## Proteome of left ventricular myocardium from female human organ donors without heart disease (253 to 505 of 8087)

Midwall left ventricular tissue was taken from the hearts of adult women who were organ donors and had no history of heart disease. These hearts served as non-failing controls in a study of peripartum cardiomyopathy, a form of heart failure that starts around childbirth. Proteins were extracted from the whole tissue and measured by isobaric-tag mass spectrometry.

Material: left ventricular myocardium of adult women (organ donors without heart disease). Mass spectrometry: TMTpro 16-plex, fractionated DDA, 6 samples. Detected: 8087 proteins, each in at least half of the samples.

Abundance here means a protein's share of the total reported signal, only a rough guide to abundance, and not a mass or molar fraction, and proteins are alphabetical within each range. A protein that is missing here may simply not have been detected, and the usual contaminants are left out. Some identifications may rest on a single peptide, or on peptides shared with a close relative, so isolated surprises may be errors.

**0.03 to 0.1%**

| gene name | protein |
| --- | --- |
| AARS1 | Alanine--tRNA ligase, cytoplasmic |
| AASS | Alpha-aminoadipic semialdehyde synthase, mitochondrial |
| ACADS | Short-chain specific acyl-CoA dehydrogenase, mitochondrial |
| ACOT9 | Acyl-coenzyme A thioesterase 9, mitochondrial |
| ACSS1 | Acetyl-coenzyme A synthetase 2-like, mitochondrial |
| ACTN4 | Alpha-actinin-4 |
| ADH5 | Alcohol dehydrogenase class-3 |
| AK1 | Adenylate kinase isoenzyme 1 |
| AK2 | Adenylate kinase 2, mitochondrial |
| AK3 | GTP:AMP phosphotransferase AK3, mitochondrial |
| AK4 | Adenylate kinase 4, mitochondrial |
| AKAP2 |  |
| AKR1B1 | Aldo-keto reductase family 1 member B1 |
| ALDH9A1 | 4-trimethylaminobutyraldehyde dehydrogenase |
| ALDOA | Fructose-bisphosphate aldolase A |
| ANKRD1 | Ankyrin repeat domain-containing protein 1 |
| ANXA3 | Annexin A3 |
| APOH | Beta-2-glycoprotein 1 |
| ARHGDIB | Rho GDP-dissociation inhibitor 2 |
| ARL6IP5 | PRA1 family protein 3 |
| ATIC | Bifunctional purine biosynthesis protein ATIC |
| ATP1A1 | Sodium/potassium-transporting ATPase subunit alpha-1 |
| ATP1A2 | Sodium/potassium-transporting ATPase subunit alpha-2 |
| ATP1A3 | Sodium/potassium-transporting ATPase subunit alpha-3 |
| ATP5IF1 | ATPase inhibitor, mitochondrial |
| ATP5PF | ATP synthase peripheral stalk subunit F6, mitochondrial |
| BCAT2 | Branched-chain-amino-acid aminotransferase, mitochondrial |
| BCKDHA | 2-oxoisovalerate dehydrogenase subunit alpha, mitochondrial |
| BDH1 | D-beta-hydroxybutyrate dehydrogenase, mitochondrial |
| BZW2 | eIF5-mimic protein 1 |
| CAP1 | Adenylyl cyclase-associated protein 1 |
| CAT | Catalase |
| CAVIN1 | Caveolae-associated protein 1 |
| CAVIN2 | Caveolae-associated protein 2 |
| CAVIN4 | Caveolae-associated protein 4 |
| CCDC141 | Coiled-coil domain-containing protein 141 |
| CCT2 | T-complex protein 1 subunit beta |
| CCT3 | T-complex protein 1 subunit gamma |
| CCT4 | T-complex protein 1 subunit delta |
| CCT7 | T-complex protein 1 subunit eta |
| CD36 | Platelet glycoprotein 4 |
| CDH13 | Cadherin-13 |
| CDH2 | Cadherin-2 |
| CFB | Complement factor B |
| CFH | Complement factor H |
| CFL2 | Cofilin-2 |
| CLIC4 | Chloride intracellular channel protein 4 |
| CLIP1 | CAP-Gly domain-containing linker protein 1 |
| CMBL | Carboxymethylenebutenolidase homolog |
| CNDP2 | Cytosolic non-specific dipeptidase |
| COL6A1 | Collagen alpha-1(VI) chain |
| COL6A2 | Collagen alpha-2(VI) chain |
| COPA | Coatomer subunit alpha |
| COQ5 | 2-methoxy-6-polyprenyl-1,4-benzoquinol methylase, mitochondrial |
| COQ9 | Ubiquinone biosynthesis protein COQ9, mitochondrial |
| CP | Ceruloplasmin |
| CPNE3 | Copine-3 |
| CRIP2 | Cysteine-rich protein 2 |
| CRYM | Ketimine reductase mu-crystallin |
| CRYZ | Quinone oxidoreductase |
| CSDE1 | Cold shock domain-containing protein E1 |
| CSRP1 | Cysteine and glycine-rich protein 1 |
| CTNNA1 | Catenin alpha-1 |
| CTNNA3 | Catenin alpha-3 |
| CTNNB1 | Catenin beta-1 |
| CYB5R3 | NADH-cytochrome b5 reductase 3 |
| CYCS | Cytochrome c |
| DAG1 | Dystroglycan 1 |
| DARS1 | Aspartate--tRNA ligase, cytoplasmic |
| DBI | Acyl-CoA-binding protein |
| DCN | Decorin |
| DCTN1 | Dynactin subunit 1 |
| DDX1 | ATP-dependent RNA helicase DDX1 |
| DGLUCY | D-glutamate cyclase, mitochondrial |
| DNAJC11 | DnaJ homolog subfamily C member 11 |
| ECI1 | Enoyl-CoA delta isomerase 1, mitochondrial |
| EEA1 | Early endosome antigen 1 |
| EHD1 | EH domain-containing protein 1 |
| EHD4 | EH domain-containing protein 4 |
| EIF3A | Eukaryotic translation initiation factor 3 subunit A |
| EIF4G1 | Eukaryotic translation initiation factor 4 gamma 1 |
| EIF4G2 | Eukaryotic translation initiation factor 4 gamma 2 |
| EIF5 | Eukaryotic translation initiation factor 5 |
| EPHX1 | Epoxide hydrolase 1 |
| F13A1 | Coagulation factor XIII A chain |
| FAM162A | Protein FAM162A |
| FARSB | Phenylalanine--tRNA ligase beta subunit |
| FERMT2 | Fermitin family homolog 2 |
| FGB | Fibrinogen beta chain |
| FILIP1 | Filamin-A-interacting protein 1 |
| FLNB | Filamin-B |
| FN1 | Fibronectin |
| GANAB | Neutral alpha-glucosidase AB |
| GBE1 | 1,4-alpha-glucan-branching enzyme |
| GC | Vitamin D-binding protein |
| GCDH | Glutaryl-CoA dehydrogenase, mitochondrial |
| GDI2 | Rab GDP dissociation inhibitor beta |
| GOLGA4 | Golgin subfamily A member 4 |
| GSS | Glutathione synthetase |
| GSTO1 | Glutathione S-transferase omega-1 |
| GSTP1 | Glutathione S-transferase P |
| HAGH | Hydroxyacylglutathione hydrolase, mitochondrial |
| HIBCH | 3-hydroxyisobutyryl-CoA hydrolase, mitochondrial |
| HINT1 | Adenosine 5'-monophosphoramidase HINT1 |
| HINT2 | Adenosine 5'-monophosphoramidase HINT2 |
| HNRNPA2B1 | Heterogeneous nuclear ribonucleoproteins A2/B1 |
| HNRNPK | Heterogeneous nuclear ribonucleoprotein K |
| HNRNPM | Heterogeneous nuclear ribonucleoprotein M |
| HNRNPU | Heterogeneous nuclear ribonucleoprotein U |
| HP | Haptoglobin |
| HP1BP3 | Heterochromatin protein 1-binding protein 3 |
| HPX | Hemopexin |
| HRC | Sarcoplasmic reticulum histidine-rich calcium-binding protein |
| HSD17B10 | 3-hydroxyacyl-CoA dehydrogenase type-2 |
| HSD17B4 | Peroxisomal multifunctional enzyme type 2 |
| HSP90AA1 | Heat shock protein HSP 90-alpha |
| HSPE1 | 10 kDa heat shock protein, mitochondrial |
| HUWE1 | E3 ubiquitin-protein ligase HUWE1 |
| IDH1 | Isocitrate dehydrogenase [NADP] cytoplasmic |
| IDH3A | Isocitrate dehydrogenase [NAD] subunit alpha, mitochondrial |
| IDH3B | Isocitrate dehydrogenase [NAD] subunit beta, mitochondrial |
| IDH3G | Isocitrate dehydrogenase [NAD] subunit gamma, mitochondrial |
| IGHG1 | Immunoglobulin heavy constant gamma 1 |
| IGHG2 | Immunoglobulin heavy constant gamma 2 |
| IGKC | Immunoglobulin kappa constant |
| ILK | Scaffold protein ILK |
| IQGAP1 | Ras GTPase-activating-like protein IQGAP1 |
| ITGA7 | Integrin alpha-7 |
| IVD | Isovaleryl-CoA dehydrogenase, mitochondrial |
| JUP | Junction plakoglobin |
| KIF5B | Kinesin-1 heavy chain |
| KPNB1 | Importin subunit beta-1 |
| LAMB1 | Laminin subunit beta-1 |
| LAMB2 | Laminin subunit beta-2 |
| LAP3 | Cytosol aminopeptidase |
| LETM1 | Mitochondrial proton/calcium exchanger protein |
| LGALS1 | Galectin-1 |
| LGALS3 | Galectin-3 |
| LGALS3BP | Galectin-3-binding protein |
| LMCD1 | LIM and cysteine-rich domains protein 1 |
| LMO7 | LIM domain only protein 7 |
| LONP1 | Lon protease homolog, mitochondrial |
| LRP1 | Prolow-density lipoprotein receptor-related protein 1 |
| LTA4H | Leukotriene A-4 hydrolase |
| LUM | Lumican |
| MACF1 |  |
| MAOA | Amine oxidase [flavin-containing] A |
| MAP1B | Microtubule-associated protein 1B |
| MATR3 | Matrin-3 |
| MCCC2 | Methylcrotonoyl-CoA carboxylase beta chain, mitochondrial |
| ME2 | NAD-dependent malic enzyme, mitochondrial |
| MFN2 | Mitofusin-2 |
| MLIP | Muscular LMNA-interacting protein |
| MMUT | Methylmalonyl-CoA mutase, mitochondrial |
| MTHFD1 | C-1-tetrahydrofolate synthase, cytoplasmic |
| MYH10 | Myosin-10 |
| MYH14 | Myosin-14 |
| MYL4 | Myosin light chain 4 |
| MYO18A |  |
| MYPN | Myopalladin |
| NAMPT | Nicotinamide phosphoribosyltransferase |
| NCAM1 | Neural cell adhesion molecule 1 |
| NDUFA12 | NADH dehydrogenase [ubiquinone] 1 alpha subcomplex subunit 12 |
| NDUFA7 | NADH dehydrogenase [ubiquinone] 1 alpha subcomplex subunit 7 |
| NDUFB10 | NADH dehydrogenase [ubiquinone] 1 beta subcomplex subunit 10 |
| NDUFB4 | NADH dehydrogenase [ubiquinone] 1 beta subcomplex subunit 4 |
| NDUFB6 | NADH dehydrogenase [ubiquinone] 1 beta subcomplex subunit 6 |
| NDUFB9 | NADH dehydrogenase [ubiquinone] 1 beta subcomplex subunit 9 |
| NDUFS3 | NADH dehydrogenase [ubiquinone] iron-sulfur protein 3, mitochondrial |
| NDUFS8 | NADH dehydrogenase [ubiquinone] iron-sulfur protein 8, mitochondrial |
| NDUFV2 | NADH dehydrogenase [ubiquinone] flavoprotein 2, mitochondrial |
| NHLRC2 | NHL repeat-containing protein 2 |
| NIPSNAP2 | Protein NipSnap homolog 2 |
| NPEPPS | Puromycin-sensitive aminopeptidase |
| OLA1 | Obg-like ATPase 1 |
| ORM1 | Alpha-1-acid glycoprotein 1 |
| PACSIN3 | Protein kinase C and casein kinase substrate in neurons protein 3 |
| PALMD | Palmdelphin |
| PCCA | Propionyl-CoA carboxylase alpha chain, mitochondrial |
| PCCB | Propionyl-CoA carboxylase beta chain, mitochondrial |
| PCMT1 | Protein-L-isoaspartate(D-aspartate) O-methyltransferase |
| PDIA3 | Protein disulfide-isomerase A3 |
| PDIA4 | Protein disulfide-isomerase A4 |
| PFKP | ATP-dependent 6-phosphofructokinase, platelet type |
| PGM5 | Phosphoglucomutase-like protein 5 |
| PHB2 | Prohibitin-2 |
| PITRM1 | Presequence protease, mitochondrial |
| PPA2 | Inorganic pyrophosphatase 2, mitochondrial |
| PPIF | Peptidyl-prolyl cis-trans isomerase F, mitochondrial |
| PPP2R1A | Serine/threonine-protein phosphatase 2A 65 kDa regulatory subunit A alpha isoform |
| PRDX3 | Thioredoxin-dependent peroxide reductase, mitochondrial |
| PRDX5 | Peroxiredoxin-5, mitochondrial |
| PREP | Prolyl endopeptidase |
| PRKAR1A | cAMP-dependent protein kinase type I-alpha regulatory subunit |
| PRKCSH | Glucosidase 2 subunit beta |
| PRKDC | DNA-dependent protein kinase catalytic subunit |
| PSMA1 | Proteasome subunit alpha type-1 |
| PSMC1 | 26S proteasome regulatory subunit 4 |
| PSMC2 | 26S proteasome regulatory subunit 7 |
| PSMC4 | 26S proteasome regulatory subunit 6B |
| PSMD1 | 26S proteasome non-ATPase regulatory subunit 1 |
| PSMD11 | 26S proteasome non-ATPase regulatory subunit 11 |
| PSMD2 | 26S proteasome non-ATPase regulatory subunit 2 |
| PTGES2 | Prostaglandin E synthase 2 |
| QARS1 | Glutamine--tRNA ligase |
| REEP5 | Receptor expression-enhancing protein 5 |
| RNH1 | Ribonuclease inhibitor |
| RPL15 | Large ribosomal subunit protein eL15 |
| RPL3L | Ribosomal protein uL3-like |
| RPL4 | Large ribosomal subunit protein uL4 |
| RPL6 | Large ribosomal subunit protein eL6 |
| RPL8 | Large ribosomal subunit protein uL2 |
| RPN1 | Dolichyl-diphosphooligosaccharide--protein glycosyltransferase subunit 1 |
| RPS2 | Small ribosomal subunit protein uS5 |
| RPS3 | Small ribosomal subunit protein uS3 |
| RPS3A | Small ribosomal subunit protein eS1 |
| RPSA | Small ribosomal subunit protein uS2 |
| RRBP1 | Ribosome-binding protein 1 |
| RSU1 | Ras suppressor protein 1 |
| RTCB | RNA-splicing ligase RtcB homolog |
| SAMM50 | Sorting and assembly machinery component 50 homolog |
| SELENBP1 | Methanethiol oxidase |
| SERPINA3 | Alpha-1-antichymotrypsin |
| SERPINB6 | Serpin B6 |
| SERPINC1 | Antithrombin-III |
| SFPQ | Splicing factor, proline- and glutamine-rich |
| SLC25A11 | Mitochondrial 2-oxoglutarate/malate carrier protein |
| SLC25A20 | Mitochondrial carnitine/acylcarnitine carrier protein |
| SLC25A24 | Mitochondrial adenyl nucleotide antiporter SLC25A24 |
| SLC8A1 | Sodium/calcium exchanger 1 |
| SNTA1 | Alpha-1-syntrophin |
| SORBS1 | Sorbin and SH3 domain-containing protein 1 |
| SPEG | Striated muscle preferentially expressed protein kinase |
| SUCLG1 | Succinate--CoA ligase [ADP/GDP-forming] subunit alpha, mitochondrial |
| SYNM | Synemin |
| SYNPO2L | Synaptopodin 2-like protein |
| TACC2 | Transforming acidic coiled-coil-containing protein 2 |
| TAGLN | Transgelin |
| TALDO1 | Transaldolase |
| TJP1 | Tight junction protein 1 |
| TOMM70 | Mitochondrial import receptor subunit TOM70 |
| TPM3 | Tropomyosin alpha-3 chain |
| TRAP1 | Heat shock protein 75 kDa, mitochondrial |
| UBR4 | E3 ubiquitin-protein ligase UBR4 |
| UGGT1 | UDP-glucose:glycoprotein glucosyltransferase 1 |
| USP5 | Ubiquitin carboxyl-terminal hydrolase 5 |
| UTRN | Utrophin |
| VWA8 | von Willebrand factor A domain-containing protein 8 |
| WARS1 | Tryptophan--tRNA ligase, cytoplasmic |
| WDR1 | WD repeat-containing protein 1 |
| XIRP2 | Xin actin-binding repeat-containing protein 2 |
| XRCC6 | X-ray repair cross-complementing protein 6 |
| YWHAE | 14-3-3 protein epsilon |